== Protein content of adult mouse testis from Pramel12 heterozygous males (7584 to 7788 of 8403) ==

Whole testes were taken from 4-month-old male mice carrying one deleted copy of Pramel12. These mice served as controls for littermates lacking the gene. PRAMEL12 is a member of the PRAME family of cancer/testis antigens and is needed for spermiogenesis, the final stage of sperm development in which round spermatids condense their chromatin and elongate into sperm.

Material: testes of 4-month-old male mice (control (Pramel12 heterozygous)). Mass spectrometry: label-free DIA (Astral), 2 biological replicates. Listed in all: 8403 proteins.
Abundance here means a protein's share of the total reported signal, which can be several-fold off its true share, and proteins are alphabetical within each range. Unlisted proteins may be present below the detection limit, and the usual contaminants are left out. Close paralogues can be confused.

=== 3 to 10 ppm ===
{"symbol": "Abhd13", "name": "Protein ABHD13"}
{"symbol": "Acsf3", "name": "Malonate--CoA ligase ACSF3, mitochondrial"}
{"symbol": "Adprm", "name": "Manganese-dependent ADP-ribose/CDP-alcohol diphosphatase"}
{"symbol": "Ago3", "name": "Protein argonaute-3"}
{"symbol": "Ambra1", "name": "Activating molecule in BECN1-regulated autophagy protein 1"}
{"symbol": "Anapc16", "name": "Anaphase-promoting complex subunit 16"}
{"symbol": "Ankmy2", "name": "Ankyrin repeat and MYND domain-containing protein 2"}
{"symbol": "Appbp2", "name": "Amyloid protein-binding protein 2"}
{"symbol": "Arhgap39", "name": "Rho GTPase-activating protein 39"}
{"symbol": "Arid3b", "name": "AT-rich interactive domain-containing protein 3B"}
{"symbol": "Arsg", "name": "Arylsulfatase G"}
{"symbol": "Atg9a", "name": "Autophagy-related protein 9A"}
{"symbol": "Atp5mc1", "name": "ATP synthase F(0) complex subunit C1, mitochondrial"}
{"symbol": "Atp8a1", "name": "Phospholipid-transporting ATPase IA"}
{"symbol": "B3glct", "name": "Beta-1,3-glucosyltransferase"}
{"symbol": "Bex4", "name": "Protein BEX4"}
{"symbol": "Bnip3l", "name": "BCL2/adenovirus E1B 19 kDa protein-interacting protein 3-like"}
{"symbol": "Brf1", "name": "Transcription factor IIIB 90 kDa subunit"}
{"symbol": "Btbd16", "name": "BTB/POZ domain-containing protein 16"}
{"symbol": "C1qc", "name": "Complement C1q subcomponent subunit C"}
{"symbol": "C1ra", "name": "Complement C1r-A subcomponent"}
{"symbol": "C2", "name": "Complement C2"}
{"symbol": "Calcrl", "name": "Calcitonin gene-related peptide type 1 receptor"}
{"symbol": "Catsper1", "name": "Cation channel sperm-associated protein 1"}
{"symbol": "Ccdc142", "name": "Coiled-coil domain-containing protein 142"}
{"symbol": "Ccdc146", "name": "Coiled-coil domain-containing protein 146"}
{"symbol": "Ccdc150", "name": "Coiled-coil domain-containing protein 150"}
{"symbol": "Ccdc169", "name": "Coiled-coil domain-containing protein 169"}
{"symbol": "Ccnt2", "name": "Cyclin-T2"}
{"symbol": "Cd5l", "name": "CD5 antigen-like"}
{"symbol": "Cdin1", "name": "CDAN1-interacting nuclease 1"}
{"symbol": "Cdk2ap1", "name": "Cyclin-dependent kinase 2-associated protein 1"}
{"symbol": "Cdr2l", "name": "Cerebellar degeneration-related protein 2-like"}
{"symbol": "Cep162", "name": "Centrosomal protein of 162 kDa"}
{"symbol": "Cep95", "name": "Centrosomal protein of 95 kDa"}
{"symbol": "Cfap47", "name": "Cilia and flagella-associated protein 47"}
{"symbol": "Chct1", "name": "CHD1 helical C-terminal domain containing protein 1"}
{"symbol": "Chm", "name": "Rab proteins geranylgeranyltransferase component A 1"}
{"symbol": "CJ053_MOUSE", "name": "UPF0728 protein C10orf53 homolog"}
{"symbol": "CL071_MOUSE", "name": "Uncharacterized protein C12orf71 homolog"}
{"symbol": "Cmss1", "name": "Protein CMSS1"}
{"symbol": "Cnnm3", "name": "Metal transporter CNNM3"}
{"symbol": "Commd1", "name": "COMM domain-containing protein 1"}
{"symbol": "Cox11", "name": "Cytochrome c oxidase assembly protein COX11, mitochondrial"}
{"symbol": "Cpne2", "name": "Copine-2"}
{"symbol": "Cry1", "name": "Cryptochrome-1"}
{"symbol": "Ctu1", "name": "Cytoplasmic tRNA 2-thiolation protein 1"}
{"symbol": "Cybb", "name": "NADPH oxidase 2"}
{"symbol": "Cyp2r1", "name": "Vitamin D 25-hydroxylase"}
{"symbol": "Daam1", "name": "Disheveled-associated activator of morphogenesis 1"}
{"symbol": "Dcst2", "name": "DC-STAMP domain-containing protein 2"}
{"symbol": "Dcun1d2", "name": "DCN1-like protein 2"}
{"symbol": "Diaph3", "name": "Protein diaphanous homolog 3"}
{"symbol": "Dusp28", "name": "Dual specificity phosphatase 28"}
{"symbol": "Ebna1bp2", "name": "Probable rRNA-processing protein EBP2"}
{"symbol": "Ece1", "name": "Endothelin-converting enzyme 1"}
{"symbol": "Eef2kmt", "name": "Protein-lysine N-methyltransferase EEF2KMT"}
{"symbol": "Elovl1", "name": "Very long chain fatty acid elongase 1"}
{"symbol": "Emsy", "name": "BRCA2-interacting transcriptional repressor EMSY"}
{"symbol": "Fbxl3", "name": "F-box/LRR-repeat protein 3"}
{"symbol": "Fggy", "name": "FGGY carbohydrate kinase domain-containing protein"}
{"symbol": "Fpgs", "name": "Folylpolyglutamate synthase, mitochondrial"}
{"symbol": "Galnt2", "name": "Polypeptide N-acetylgalactosaminyltransferase 2"}
{"symbol": "Gga2", "name": "ADP-ribosylation factor-binding protein GGA2"}
{"symbol": "Glce", "name": "D-glucuronyl C5-epimerase"}
{"symbol": "Gnmt", "name": "Glycine N-methyltransferase"}
{"symbol": "Gpx8", "name": "Probable glutathione peroxidase 8"}
{"symbol": "Homer3", "name": "Homer protein homolog 3"}
{"symbol": "Hpcal4", "name": "Hippocalcin-like protein 4"}
{"symbol": "Hus1b", "name": "Checkpoint protein HUS1B"}
{"symbol": "Hyal2", "name": "Hyaluronidase-2"}
{"symbol": "Ibtk", "name": "Inhibitor of Bruton tyrosine kinase"}
{"symbol": "Idnk", "name": "Probable gluconokinase"}
{"symbol": "Ifit3", "name": "Interferon-induced protein with tetratricopeptide repeats 3"}
{"symbol": "Igkv5-48", "name": "Immunoglobulin kappa variable 5-48"}
{"symbol": "Il3ra", "name": "Interleukin-3 receptor subunit alpha"}
{"symbol": "Ing4", "name": "Inhibitor of growth protein 4"}
{"symbol": "Insr", "name": "Insulin receptor"}
{"symbol": "Ipo8", "name": "Importin-8"}
{"symbol": "Irak4", "name": "Interleukin-1 receptor-associated kinase 4"}
{"symbol": "Itga3", "name": "Integrin alpha-3"}
{"symbol": "Itga7", "name": "Integrin alpha-7"}
{"symbol": "K0825_MOUSE", "name": "Uncharacterized protein KIAA0825 homolog"}
{"symbol": "Kank1", "name": "KN motif and ankyrin repeat domains 1"}
{"symbol": "Katna1", "name": "Katanin p60 ATPase-containing subunit A1"}
{"symbol": "Kcnab2", "name": "Voltage-gated potassium channel subunit beta-2"}
{"symbol": "Krit1", "name": "Krev interaction trapped protein 1"}
{"symbol": "KV3A9_MOUSE", "name": "Ig kappa chain V-III region MOPC 63"}
{"symbol": "Lig4", "name": "DNA ligase 4"}
{"symbol": "Lpar1", "name": "Lysophosphatidic acid receptor 1"}
{"symbol": "Lpcat1", "name": "Lysophosphatidylcholine acyltransferase 1"}
{"symbol": "Lpcat2", "name": "Lysophosphatidylcholine acyltransferase 2"}
{"symbol": "Lratd1", "name": "Protein LRATD1"}
{"symbol": "Lsm1", "name": "U6 snRNA-associated Sm-like protein LSm1"}
{"symbol": "Lzts2", "name": "Leucine zipper putative tumor suppressor 2"}
{"symbol": "Mapda", "name": "N6-Methyl-AMP deaminase"}
{"symbol": "Mbl1", "name": "Mannose-binding protein A"}
{"symbol": "Mdm4", "name": "Protein Mdm4"}
{"symbol": "Mex3b", "name": "RNA-binding protein MEX3B"}
{"symbol": "Mgat4b", "name": "Alpha-1,3-mannosyl-glycoprotein 4-beta-N-acetylglucosaminyltransferase B"}
{"symbol": "Mmadhc", "name": "Cobalamin trafficking protein CblD"}
{"symbol": "Mob3a", "name": "MOB kinase activator 3A"}
{"symbol": "Mocs2", "name": "Molybdopterin synthase sulfur carrier subunit"}
{"symbol": "Mon1b", "name": "Vacuolar fusion protein MON1 homolog B"}
{"symbol": "Mras", "name": "Ras-related protein M-Ras"}
{"symbol": "Mrpl30", "name": "Large ribosomal subunit protein uL30m"}
{"symbol": "Mrpl51", "name": "Large ribosomal subunit protein mL51"}
{"symbol": "Msrb2", "name": "Methionine-R-sulfoxide reductase B2, mitochondrial"}
{"symbol": "Naa60", "name": "N-alpha-acetyltransferase 60"}
{"symbol": "Nacc1", "name": "Nucleus accumbens-associated protein 1"}
{"symbol": "Naf1", "name": "H/ACA ribonucleoprotein complex non-core subunit NAF1"}
{"symbol": "Napepld", "name": "N-acyl-phosphatidylethanolamine-hydrolyzing phospholipase D"}
{"symbol": "Nckipsd", "name": "NCK-interacting protein with SH3 domain"}
{"symbol": "Ncoa1", "name": "Nuclear receptor coactivator 1"}
{"symbol": "Nde1", "name": "Nuclear distribution protein nudE homolog 1"}
{"symbol": "Ndufaf6", "name": "NADH dehydrogenase (ubiquinone) complex I, assembly factor 6"}
{"symbol": "Nfrkb", "name": "Nuclear factor related to kappa-B-binding protein"}
{"symbol": "Nkrf", "name": "NF-kappa-B-repressing factor"}
{"symbol": "Nme4", "name": "Nucleoside diphosphate kinase, mitochondrial"}
{"symbol": "Nme6", "name": "Nucleoside diphosphate kinase 6"}
{"symbol": "Noc4l", "name": "Nucleolar complex protein 4 homolog"}
{"symbol": "Nrbf2", "name": "Nuclear receptor-binding factor 2"}
{"symbol": "Pank3", "name": "Pantothenate kinase 3"}
{"symbol": "Papss2", "name": "Bifunctional 3'-phosphoadenosine 5'-phosphosulfate synthase 2"}
{"symbol": "Pars2", "name": "Probable proline--tRNA ligase, mitochondrial"}
{"symbol": "Pbxip1", "name": "Pre-B-cell leukemia transcription factor-interacting protein 1"}
{"symbol": "Pcnx3", "name": "Pecanex-like protein 3"}
{"symbol": "Pcsk4", "name": "Proprotein convertase subtilisin/kexin type 4"}
{"symbol": "Pecam1", "name": "Platelet endothelial cell adhesion molecule"}
{"symbol": "Per1", "name": "Period circadian protein homolog 1"}
{"symbol": "Plekha3", "name": "Pleckstrin homology domain-containing family A member 3"}
{"symbol": "Plod1", "name": "Procollagen-lysine,2-oxoglutarate 5-dioxygenase 1"}
{"symbol": "Polr1e", "name": "DNA-directed RNA polymerase I subunit RPA49"}
{"symbol": "Pou2f1", "name": "POU domain, class 2, transcription factor 1"}
{"symbol": "Prim1", "name": "DNA primase small subunit"}
{"symbol": "Prkd3", "name": "Serine/threonine-protein kinase D3"}
{"symbol": "Prr3", "name": "Proline-rich protein 3"}
{"symbol": "Pum3", "name": "Pumilio homolog 3"}
{"symbol": "R3hcc1l", "name": "Coiled-coil domain-containing protein R3HCC1L"}
{"symbol": "Rad21l1", "name": "Double-strand-break repair protein rad21-like protein 1"}
{"symbol": "Rbck1", "name": "RanBP-type and C3HC4-type zinc finger-containing protein 1"}
{"symbol": "Rbm19", "name": "Probable RNA-binding protein 19"}
{"symbol": "Rbmx2", "name": "RNA-binding motif protein, X-linked 2"}
{"symbol": "Rgp1", "name": "RAB6A-GEF complex partner protein 2"}
{"symbol": "Rgs10", "name": "Regulator of G-protein signaling 10"}
{"symbol": "Ric8b", "name": "Chaperone Ric-8B"}
{"symbol": "Rmi2", "name": "RecQ-mediated genome instability protein 2"}
{"symbol": "Rnd2", "name": "Rho-related GTP-binding protein RhoN"}
{"symbol": "Rnf135", "name": "E3 ubiquitin-protein ligase RNF135"}
{"symbol": "Rnf145", "name": "RING finger protein 145"}
{"symbol": "RO60", "name": "RNA-binding protein Ro60"}
{"symbol": "Rps6ka6", "name": "Ribosomal protein S6 kinase alpha-6"}
{"symbol": "S100pbp", "name": "S100P-binding protein"}
{"symbol": "Sdccag8", "name": "Serologically defined colon cancer antigen 8 homolog"}
{"symbol": "Sec1", "name": "Galactoside 2-alpha-L-fucosyltransferase Sec1"}
{"symbol": "Sec14l4", "name": "SEC14-like protein 4"}
{"symbol": "Setd2", "name": "Histone-lysine N-methyltransferase SETD2"}
{"symbol": "Setd7", "name": "Histone-lysine N-methyltransferase SETD7"}
{"symbol": "Sfmbt1", "name": "Scm-like with four MBT domains protein 1"}
{"symbol": "Sh3bp2", "name": "SH3 domain-binding protein 2"}
{"symbol": "Shoc1", "name": "Protein shortage in chiasmata 1 ortholog"}
{"symbol": "Sirt4", "name": "NAD-dependent protein lipoamidase sirtuin-4, mitochondrial"}
{"symbol": "Sirt6", "name": "NAD-dependent protein deacylase sirtuin-6"}
{"symbol": "Skap2", "name": "Src kinase-associated phosphoprotein 2"}
{"symbol": "Slc26a11", "name": "Sodium-independent sulfate anion transporter"}
{"symbol": "Slc41a1", "name": "Solute carrier family 41 member 1"}
{"symbol": "Slc46a1", "name": "Proton-coupled folate transporter"}
{"symbol": "Slc9a2", "name": "Sodium/hydrogen exchanger 2"}
{"symbol": "Smarcal1", "name": "SWI/SNF-related matrix-associated actin-dependent regulator of chromatin subfamily A-like protein 1"}
{"symbol": "Smim7", "name": "Small integral membrane protein 7"}
{"symbol": "Spata4", "name": "Spermatogenesis-associated protein 4"}
{"symbol": "Spata6l", "name": "Spermatogenesis associated 6-like protein"}
{"symbol": "Spout1", "name": "28S rRNA (uridine-N(3))-methyltransferase"}
{"symbol": "Stag2", "name": "Cohesin subunit SA-2"}
{"symbol": "Sting1", "name": "Stimulator of interferon genes protein"}
{"symbol": "Stra8", "name": "Stimulated by retinoic acid gene 8 protein"}
{"symbol": "Supt20h", "name": "Transcription factor SPT20 homolog"}
{"symbol": "Suv39h1", "name": "Histone-lysine N-methyltransferase SUV39H1"}
{"symbol": "Syk", "name": "Tyrosine-protein kinase SYK"}
{"symbol": "Taf11", "name": "Transcription initiation factor TFIID subunit 11"}
{"symbol": "Tank", "name": "TRAF family member-associated NF-kappa-B activator"}
{"symbol": "Tap1", "name": "Antigen peptide transporter 1"}
{"symbol": "Tap2", "name": "Antigen peptide transporter 2"}
{"symbol": "Terb1", "name": "Telomere repeats-binding bouquet formation protein 1"}
{"symbol": "Tlk1", "name": "Serine/threonine-protein kinase tousled-like 1"}
{"symbol": "Tmem143", "name": "Transmembrane protein 143"}
{"symbol": "Tmem225", "name": "Transmembrane protein 225"}
{"symbol": "Tnk2", "name": "Activated CDC42 kinase 1"}
{"symbol": "Tpcn1", "name": "Two pore calcium channel protein 1"}
{"symbol": "Trpc5os", "name": "Putative uncharacterized protein TRPC5OS homolog"}
{"symbol": "Tspan14", "name": "Tetraspanin-14"}
{"symbol": "Ttc17", "name": "Tetratricopeptide repeat protein 17"}
{"symbol": "Ubash3a", "name": "Ubiquitin-associated and SH3 domain-containing protein A"}
{"symbol": "Uhrf2", "name": "E3 ubiquitin-protein ligase UHRF2"}
{"symbol": "Uimc1", "name": "BRCA1-A complex subunit RAP80"}
{"symbol": "Ulk3", "name": "Serine/threonine-protein kinase ULK3"}
{"symbol": "Urgcp", "name": "Up-regulator of cell proliferation"}
{"symbol": "Usp37", "name": "Ubiquitin carboxyl-terminal hydrolase 37"}
{"symbol": "Vasn", "name": "Vasorin"}
{"symbol": "Vmac", "name": "Vimentin-type intermediate filament-associated coiled-coil protein"}
{"symbol": "Wipf1", "name": "WAS/WASL-interacting protein family member 1"}
{"symbol": "Zc2hc1a", "name": "Zinc finger C2HC domain-containing protein 1A"}
{"symbol": "Zfand1", "name": "AN1-type zinc finger protein 1"}
{"symbol": "Znf106", "name": "Zinc finger protein 106"}
{"symbol": "Znf474", "name": "Zinc finger protein 474"}